## Ribosome maturation protein SBDS (5568190), Aedes aegypti [Q175L0]

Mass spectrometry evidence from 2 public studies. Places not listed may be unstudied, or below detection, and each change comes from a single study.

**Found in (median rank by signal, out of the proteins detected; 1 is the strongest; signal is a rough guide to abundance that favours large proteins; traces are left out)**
midgut [rank 990 of 2900 (1 study)]
testis (Aedes aegypti with Wolbachia pipientis) [rank 940 of 2400 (1 study)]

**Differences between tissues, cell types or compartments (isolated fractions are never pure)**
early embryo vs testis, in Aedes aegypti: 9.2× lower (n=3)